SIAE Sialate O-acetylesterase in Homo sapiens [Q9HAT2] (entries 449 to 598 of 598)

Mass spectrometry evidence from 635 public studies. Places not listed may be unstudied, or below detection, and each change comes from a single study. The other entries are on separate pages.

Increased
* proliferative early-passage human IMR90 lung fibroblasts; Inflachromene (5 days) vs untreated: 1.9-fold (n=3)
* proliferative early-passage human IMR90 lung fibroblasts; serum starvation (0.01% FBS, 1 day) vs complete medium: 2.1-fold (n=3)
* human IMR90 lung fibroblasts; replicative senescence vs proliferative cells: 1.6-fold (n=4)
* human IMR90 lung fibroblasts; replicative senescence vs proliferative: 1.6-fold (n=4)
* human IMR90 lung fibroblasts; replicative senescence vs proliferative, both treated with 8 uM Bortezomib for 4 h: 1.6-fold (n=4)
* induced hepatocytes differentiated from human iPSCs in culture vs human induced pluripotent stem cells; induced hepatocytes vs iPSCs, both control: quantified only in iHep control (n=5)
* human hiPSC-derived Ngn2-induced neurons vs human hiPSCs; Ngn2-induced neurons (18 days) vs hiPSCs: 22-fold (n=2)
* H9 human embryonic stem cells differentiating into induced neurons by NGN2 induction; day 4 vs day 0 of neuronal differentiation: 1.3-fold (n=2)
* H9 human embryonic stem cells differentiating into induced neurons by NGN2 induction; day 6 vs day 0 of neuronal differentiation: 1.5-fold (n=2)
* H9 human embryonic stem cells differentiating into induced neurons by NGN2 induction; day 8 vs day 0 of neuronal differentiation: 1.7-fold (n=2)
* H9 human embryonic stem cells differentiating into induced neurons by NGN2 induction; day 10 vs day 0 of neuronal differentiation: 1.8-fold (n=2)
* H9 human embryonic stem cells differentiating into induced neurons by NGN2 induction; day 12 vs day 0 of neuronal differentiation: 2-fold (n=2)
* human iPSC-derived NGN2-induced glial-free excitatory neurons (igNeurons) differentiated from iPSCs; day 15 vs day 9 of differentiation: 1.6-fold (n=3)
* human iPSC-derived cells carrying doxycycline-inducible NGN2, cultured feeder-free; day 7 of neuronal induction vs undifferentiated iPSCs: 5.7-fold (n=3)
* human iPSC-derived cells carrying doxycycline-inducible NGN2, cultured feeder-free; day 14 of neuronal induction vs undifferentiated iPSCs: 7.6-fold (n=3)
* human iPSC-derived cardiomyocytes; day 60 vs day 5 of maturation, cTnC D65A mutant: 30-fold (n=3)
* human iPSC-derived endothelial cells vs human induced pluripotent stem cells; iPSC-derived endothelial cells (day 21) vs undifferentiated iPSCs: 7.4-fold (n=3)
* human induced pluripotent stem cells differentiated into keratinocytes in culture; day 17 of differentiation vs day 0: 4.9-fold (n=5)
* human KOLF2.1J iPSCs differentiated into neurons in culture; day 3 of neuronal differentiation vs undifferentiated iPSCs: 2.8-fold (n=5)
* human KOLF2.1J iPSCs differentiated into neurons in culture; day 7 of neuronal differentiation vs undifferentiated iPSCs: 3.4-fold (n=5)
* human KOLF2.1J iPSCs differentiated into neurons in culture; day 10 of neuronal differentiation vs undifferentiated iPSCs: 2.8-fold (n=5)
* human KOLF2.1J iPSCs differentiated into neurons in culture; day 14 of neuronal differentiation vs undifferentiated iPSCs: 4.8-fold (n=5); this study has 2 more such comparisons
* human Ff-I01 iPSCs differentiated into hepatocyte-like cells in 2D culture; day 9 of differentiation vs day 0 iPSCs: 2.6-fold (n=3)
* human Ff-I01 iPSCs differentiated into hepatocyte-like cells in 2D culture; day 11 of differentiation vs day 0 iPSCs: 5.8-fold (n=3)
* human Ff-I01 iPSCs differentiated into hepatocyte-like cells in 2D culture; day 13 of differentiation vs day 0 iPSCs: 14-fold (n=3)
* human Ff-I01 iPSCs differentiated into hepatocyte-like cells in 2D culture; day 17 of differentiation vs day 0 iPSCs: 28-fold (n=2)
* human Ff-I01 iPSCs differentiated into hepatocyte-like cells in 2D culture; day 21 of differentiation vs day 0 iPSCs: 33-fold (n=3)
* human jejunal enteroids derived from adult stem cells; apical-out suspension culture vs Matrigel culture, both in differentiation medium for 6 days: 1.9-fold (n=4)
* RIPA-soluble protein fraction of human liver tissue; severe alcohol-related hepatitis vs healthy liver: 3.1-fold (n=11)
* RIPA-soluble protein fraction of human liver tissue; severe alcohol-related hepatitis vs alcohol-related cirrhosis: 2.1-fold (n=12)
* RIPA-insoluble protein fraction of human liver tissue; severe alcohol-related hepatitis vs healthy liver: 4.1-fold (n=11)
* RIPA-insoluble protein fraction of human liver tissue; severe alcohol-related hepatitis vs alcohol-related cirrhosis: 3.9-fold (n=11)
* human LNCaP prostate cancer cells grown as 3D organoids in matrix; bicalutamide-resistant vs parental: 1.7-fold (n=4)
* human LNCaP prostate cancer cells grown as 3D organoids in matrix; apalutamide-resistant vs parental: 1.8-fold (n=4)
* human LNCaP prostate cancer cells vs human RWPE-1 benign prostate epithelial cells; LNCaP prostate cancer cells vs benign RWPE-1 cells, both in MEM: 14-fold (n=3)
* soluble protein fraction of human lung tissue; idiopathic pulmonary fibrosis vs non-ILD control: 4.3-fold (n=5)
* human MCF7 breast cancer cells; STARD7 shRNA knockdown vs control shRNA: 1.8-fold (n=3)
* human MDA-MB-231 breast cancer cells; palbociclib (7 days) vs DMSO, in serum-containing medium: 1.6-fold (n=2)
* human MDA-MB-231 breast cancer cells; palbociclib (7 days) vs DMSO, serum-free medium for the last 24 h: 1.8-fold (n=3)
* mitochondria isolated from human MOLM-13 Cas9-expressing leukemia cells; COX4I1 sgRNA vs control sgRNA: 1.4-fold (n=3)
* human MOLM-14 acute myeloid leukemia cells; 100 nM crenolanib vs DMSO control: 1.8-fold (n=3)
* human MOLM-14 acute myeloid leukemia cells; crenolanib plus HPI-1 combination vs DMSO control: 2-fold (n=3)
* primary human myotubes differentiated in culture from skeletal muscle myoblasts in serum-free medium; IGF1 supplementation vs none, day 9 of differentiation: 1.8-fold (n=4)
* primary human myotubes differentiated in culture from skeletal muscle myoblasts in serum-free medium; IGF1 supplementation vs none, day 10 of differentiation: 1.6-fold (n=4)
* primary human myotubes differentiated in culture from skeletal muscle myoblasts in serum-free medium; day 10 vs day 1 of differentiation, without IGF1: 2.3-fold (n=4)
* primary human myotubes differentiated in culture from skeletal muscle myoblasts in serum-free medium; day 10 vs day 1 of differentiation, with IGF1: 4.1-fold (n=4)
* human OCI-Ly18 diffuse large B cell lymphoma cells; DOT1L inhibitor plus EZH2 inhibitor vs DMSO: 2-fold (n=4)
* human OCI-Ly8 diffuse large B cell lymphoma cells; DOT1L inhibitor plus EZH2 inhibitor vs DMSO: 3.4-fold (n=4)
* human OMM2.5 uveal melanoma cells expressing Cas9 with a doxycycline-inducible CDS2 sgRNA; doxycycline-induced CDS2 knockout vs DMSO vehicle: 1.7-fold (n=3)
* pancreatic cells differentiated in vitro from human embryonic stem cell line HUES8; day 59 duct-like organoids vs day 13 pancreatic progenitors: 1.9-fold (n=3)
* human PC3 prostate cancer cells vs human RWPE-1 benign prostate epithelial cells; PC3 prostate cancer cells vs benign RWPE-1 cells, both in MEM: 3.9-fold (n=3)
* human ReNcell neural stem cells differentiated into neurons; day 3 vs day 0 of neuronal induction, 2D culture: 2.1-fold (n=2)
* human ReNcell neural stem cells differentiated into neurons; day 8 vs day 0 of neuronal induction, 2D culture: 4.2-fold (n=2)
* human ReNcell neural stem cells differentiated into neurons; day 18 vs day 0 of neuronal induction, 2D culture: 4.5-fold (n=2)
* human ReNcell neural stem cells differentiated into neurons; day 3 vs day 0 of neuronal induction, 3D culture: 2.7-fold (n=2); this study has 2 more such comparisons
* human RPE1 cells arrested in G1 with palbociclib; palbociclib 6 days vs 2 days: 2.3-fold (n=3)
* human SEM B-cell acute lymphoblastic leukemia cells carrying an auxin-inducible degron on CTCF; CTCF degradation by IAA (48 h) vs untreated: 1.4-fold (n=3)
* human SH-SY5Y neuroblastoma cells; differentiated vs undifferentiated, wild type: 3.5-fold (n=3)
* human SH-SY5Y neuroblastoma cells; FT671 vs DMSO, undifferentiated: 5.9-fold (n=3)
* human SH-SY5Y neuroblastoma cells; retinoic acid in 10% FBS for 6 days vs undifferentiated: 4-fold (n=3)
* human SH-SY5Y neuroblastoma cells; retinoic acid then retinoic acid plus TPA in 10% FBS for 6 days vs undifferentiated: 4-fold (n=3)
* human SH-SY5Y neuroblastoma cells; retinoic acid in 3% FBS for 6 days vs undifferentiated: 2.1-fold (n=3)
* human SH-SY5Y neuroblastoma cells; retinoic acid then retinoic acid plus TPA in 3% FBS for 6 days vs undifferentiated: 3.9-fold (n=3)
* human SH-SY5Y neuroblastoma cells; differentiation for 10 days vs undifferentiated, wild type: 2.8-fold (n=3)
* skin tape strips from adults with moderate-to-severe atopic dermatitis, abrocitinib arm; abrocitinib 4 weeks vs before treatment, lesional skin: 2.9-fold (n=11)
* sputum of adults and adolescents; primary ciliary dyskinesia vs cystic fibrosis before therapy: 2.1-fold (n=29)
* human SUM159 breast cancer cells; MZ1-resistant vs parental: 2.4-fold (n=4)
* PMA-differentiated human THP-1 macrophages vs human THP-1 cells; PMA-differentiated M0 macrophages vs undifferentiated THP-1 monocytes: 6.8-fold (n=3)
* human naive pluripotent stem cells differentiated in 2D culture toward trophectoderm; 2% DMSO vs N2B27 medium without DMSO: 4.4-fold
* human U251 glioblastoma cells under continuous temozolomide treatment; temozolomide for 6 days vs untreated: 1.7-fold (n=5)
* human U251 glioblastoma cells under continuous temozolomide treatment; temozolomide for 10 days vs untreated: 1.6-fold (n=5)
* human U251 glioblastoma cells under continuous temozolomide treatment; temozolomide for 13 days vs untreated: 2-fold (n=5)
* urine of human adults; Crohn's disease vs healthy controls: 1.9-fold (n=50)
* human WI-38 fibroblast cells; aging vs control: 2.8-fold

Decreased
* human acute myeloid leukaemia cells; TGS1 knockdown vs control shRNA: 1.9-fold (n=3)
* ascending colon biopsies from pediatric patients; Crohn's disease affected area vs control: 3.4-fold (n=32)
* ascending colon biopsies from pediatric patients; ulcerative colitis affected area vs control: 3.6-fold (n=30)
* ascending colon biopsies from pediatric patients; Crohn's disease affected area vs non-affected area: 2.8-fold (n=32)
* large extracellular vesicles isolated from blood plasma of healthy adults; 7 days storage vs immediate processing, citrate tube: quantified only in Citrate 0 d (n=3)
* primary human brain microvascular endothelial cells grown in culture; 50 µM morphine (24 h) vs untreated: 2.1-fold (n=3)
* primary human brain microvascular endothelial cells grown in culture; 100 µM morphine (24 h) vs untreated: 2-fold (n=3)
* human C3A hepatocellular carcinoma cells; 3D culture vs 2D culture: 1.8-fold (n=3)
* human Calu-3 lung adenocarcinoma cells; ancestral SARS-CoV-2 (7 days) vs UV-inactivated ancestral virus: 1.4-fold (n=3)
* human Calu-3 lung adenocarcinoma cells; alpha variant SARS-CoV-2 (7 days) vs not infected: 1.4-fold (n=3)
* formalin-fixed paraffin-embedded tissue from colorectal cancer patients; primary colorectal cancer tumour vs normal colon tissue: 1.9-fold (n=16)
* colon tissue from colorectal cancer patients; colorectal cancer tumor vs adjacent normal tissue: 2.5-fold (n=45)
* colon mucosa from surgical resections of humans; inflamed Crohn's disease vs non-IBD control: 2.5-fold (n=8)
* colorectal carcinoma tissue vs colorectal adenoma tissue; colorectal cancer vs adenoma: 1.8-fold (n=30)
* colorectal adenocarcinoma tissue of colorectal cancer patients vs colonic mucosa of colorectal cancer patients; colorectal adenocarcinoma vs matched benign colonic mucosa: 3.2-fold (n=15)
* primary human coronary artery endothelial cells cultured for 7 days; 1% O2 vs 20% O2 for 7 days: 2.2-fold (n=5)
* human CRL-1620 brain cancer cells; Plasmax vs DMEM culture medium: 2.5-fold (n=3)
* laser-microdissected epithelial cells from human fallopian tube lesions and high-grade serous carcinoma; invasive carcinoma vs FOXJ1-negative epithelium: 2.3-fold (n=6)
* human HCT116 colorectal cancer cells; BRG1 knockout after 8 months vs early time point: 1.7-fold (n=2)
* lysosomes purified from human HEK293T cells; LYSET knockout vs wild type: 10-fold (n=3)
* hepatic progenitor cells (day 9 of differentiation) derived from human embryonic stem cells; HNF4A DNA-binding domain deletion vs wild type, at day 9: quantified only in Day 9 WT (n=4)
* immature hepatocytes (day 16 of differentiation) derived from human embryonic stem cells; HNF4A DNA-binding domain deletion vs wild type, at day 16: 6.5-fold (n=4)
* human HFF-1 foreskin fibroblasts; HCMV infection (48 h) vs mock, in ZAP knockout cells: 1.7-fold (n=4)
* human induced pluripotent stem cells 201B7 vs human dermal fibroblasts HDF1388 in culture; iPSC 201B7 vs parental dermal fibroblasts: 31-fold (n=3)
* human induced pluripotent stem cells differentiated into keratinocytes in culture; passage 0 vs day 17 of differentiation: 1.6-fold (n=5)
* human iPSC-derived microglia-like cells; 1000 nM PTN vs untreated: 1.6-fold (n=4)
* human iPSC-derived (KOLF2.1J) neurons differentiated for 21 days; H1N1 (MOI 5, 5 days) vs mock infection: 1.6-fold (n=3)
* human iPSC-derived (KOLF2.1J) neurons differentiated for 21 days; HSV-1 (MOI 1, 5 days) vs mock infection: 1.6-fold (n=3)
* lysosomes isolated by Lyso-IP from human K562 CRISPRi cells (total lysosomal extract); ATP6V1E1 knockdown vs non-targeting control: 3.6-fold (n=3)
* kidney organoids differentiated from human induced pluripotent stem cells; day 34 vs day 22 of differentiation: 1.6-fold (n=3)
* formalin-fixed paraffin-embedded liver tissue from patients with hepatocellular carcinoma; lymphocyte-rich hepatocellular carcinoma vs adjacent normal tissue: 2-fold (n=13)
* early-stage non-small cell lung cancer tumours; squamous cell carcinoma vs adenocarcinoma: 1.5-fold (n=32)
* early-stage non-small cell lung cancer tumours; large cell neuroendocrine carcinoma vs adenocarcinoma: 1.8-fold (n=10)
* FACS-sorted green-labelled human M1B26 cells (transformed MCF10A derivative) vs FACS-sorted red-labelled human MCF10A breast epithelial cells; transformed M1B26 cells vs MCF10A cells: 1.9-fold (n=5)
* human MCF7 breast cancer cells; long-term estrogen-deprived (LTED) vs parental, both serum-starved and unstimulated: 2-fold (n=3)
* human MCF7 breast cancer cells; long-term estrogen-deprived (LTED) cells in their own estrogen-free medium vs parental cells in normal medium: 1.7-fold (n=3)
* human MCF7 breast cancer cells; long-term estrogen deprivation vs parental regular medium: 1.7-fold (n=3)
* laser-microdissected cells from formalin-fixed prostate tissue of a patient with signet ring cell carcinoma; signet ring carcinoma cells vs non-cancerous epithelial cells: 2-fold (n=3)
* human induced pluripotent stem cell-derived retinal pigment epithelium monolayers; 48 h after enzymatic dissociation vs undissociated monolayer: 1.8-fold (n=3)
* right ventricular myocardium of human hearts; HFrEF without right ventricular dysfunction vs non-failing donor hearts: 1.7-fold (n=10)
* right ventricular myocardium of human hearts; HFrEF with right ventricular dysfunction vs non-failing donor hearts: 1.9-fold (n=10)
* human RPE1 cells arrested in G1 with palbociclib; palbociclib alone (enlarged) vs palbociclib plus Torin1 for 6 days: 1.4-fold (n=3)
* culture supernatant of human THP-1 cells; TNF plus cycloheximide (24 h) vs before treatment: 1.7-fold (n=4)
* human U251 glioblastoma cells under continuous temozolomide treatment; temozolomide for 21 days vs untreated: 1.6-fold (n=5)
* human umbilical vein endothelial cells (HUVEC) cultured under flow or static conditions; oscillatory shear stress vs static: 1.6-fold (n=4)
* urine of adult people; CKD stage 5 vs healthy controls: 2.7-fold (n=6)
* urine of adult people; CKD stage 5 vs CKD stage 1: 3-fold (n=9)
* 0.2 µm-filtered soluble fraction of 24-h composite wastewater from the inlets of 10 wastewater treatment plants in Catalonia; July vs December sampling: 9.7-fold (n=10)

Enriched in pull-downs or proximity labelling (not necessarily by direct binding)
* neutravidin pull-downs of clicked probe-labeled proteins from human epithelial cancer cells; x-alk-TA probe with UV vs without UV: quantified only in x-alk-TA UV (n=4)
* lysosome immunoprecipitates (LysoIP, HA-tagged) from patient-derived glioblastoma stem-like cells vs FLAG-tag control immunoprecipitates from patient-derived glioblastoma stem-like cells; HA lysosome IP vs FLAG control IP, both DMSO-treated: quantified only in HA DMSO (n=4)
* anti-FLAG pull-downs from human Flp-In T-REx HEK293 cells inducibly expressing V5-FLAG-tagged GCase or empty vector; wild-type GCase pull-down vs empty vector control: 6.7-fold (n=2)
* anti-FLAG pull-downs from human Flp-In T-REx HEK293 cells inducibly expressing V5-FLAG-tagged GCase or empty vector; E326K GCase pull-down vs empty vector control: 8.2-fold (n=2)
* anti-FLAG pull-downs from human Flp-In T-REx HEK293 cells inducibly expressing V5-FLAG-tagged GCase or empty vector; L444P GCase pull-down vs empty vector control: 6.6-fold (n=2)
* lysosome immunoprecipitations from human 293T cells expressing tagged TMEM192; TMEM192-3xHA vs TMEM192-2xFLAG IP, in parental cells: quantified only in PAR HA LysoIP (n=4)
* lysosome immunoprecipitations from human 293T cells expressing tagged TMEM192; TMEM192-3xHA vs TMEM192-2xFLAG IP, in TECPR2 mutant cells: quantified only in MUT HA LysoIP (n=4)
* streptavidin pull-downs of newly synthesized extracellular matrix proteins from human NCI-H358 lung carcinoma cell tumoroids; Ac4GalNAz-labelled pull-down vs vehicle (DMSO) pull-down: quantified only in tumoroid Ac4GalNAz (n=4)
* primary high-grade serous ovarian cancer cells derived from patient ascites and cultured ex vivo; 3D spheres enriched for cancer stem cells vs adherent 2D culture: 3.7-fold (n=10)

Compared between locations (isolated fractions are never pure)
* Homo sapiens A549 cells; late vs early endosomes, infected without amphotericin B: 5.5-fold higher (n=3)
* extracellular vesicles isolated by density gradient from postmortem brain tissue of individuals with Alzheimer's disease; density fraction 7 (mitochondria-enriched EVs) vs fraction 4 (endo-lysosomal-enriched EVs): 1.8-fold lower (n=8)
* archival FFPE triple-negative breast cancer tissue, laser-microdissected cellular neighborhoods; immune-enriched vs tumor-enriched cellular neighborhood: 3.4-fold higher (n=4)
* Homo sapiens culture medium; CAF secretome vs colorectal cancer cell secretome: 1.5-fold higher (n=9)
* Homo sapiens CD4+ T cells; nucleus vs cytosol, resting cells: 2.8-fold lower (n=3)
* Homo sapiens CD4+ T cells; membrane/organelle fraction vs cytosol, resting cells: 1.6-fold lower (n=3)
* Homo sapiens cerebrospinal fluid; extracellular vesicles vs input CSF: 2.5-fold lower (n=2, technical repeats)
* conditioned medium of human DiFi colorectal cancer cells; supermeres vs extracellular vesicle pellet, 2D culture: quantified only in Supermere 2D (n=3)
* conditioned medium of human DiFi colorectal cancer cells; supermeres vs extracellular vesicle pellet, 3D culture: 9.1-fold higher (n=3)
* laser-capture microdissected formalin-fixed lung tissue from humans; epithelium overlying fibroblastic foci vs IPF alveoli: 1.7-fold higher (n=11)
* laser-microdissected epithelial cells from human fallopian tube lesions and high-grade serous carcinoma; FOXJ1-positive vs FOXJ1-negative epithelium: 1.5-fold lower (n=25)
* laser-capture microdissected formalin-fixed lung tissue from humans; fibroblastic foci vs IPF alveoli: 5.7-fold lower (n=12)
* human HEK293T cells expressing cleavable epitope-tagged SEC61b; microsomes vs cell lysate: 1.6-fold higher (n=3)
* Homo sapiens; hepatic stellate cells vs hepatocytes: 3.1-fold lower (n=3)
* Homo sapiens; HUVECs vs iPSCs: 6.9-fold higher (n=3)
* sorted cells of the IDH1-mutant astrocytoma-derived line LGG275 after growth factor withdrawal; CD44-negative GLAST-negative oligodendrocyte-like cells vs CD44-positive GLAST-positive astrocyte-like cells: 3.2-fold lower (n=3)
* Homo sapiens; liver sinusoidal endothelial cells vs hepatocytes: 3.5-fold lower (n=3)
* laser-microdissected formalin-fixed paraffin-embedded lung sections from people with idiopathic pulmonary fibrosis; blood vessels vs alveoli: 6.9-fold higher (n=3)
* Homo sapiens; whole adipose tissue vs stromal vascular fraction: 1.7-fold lower (n=7)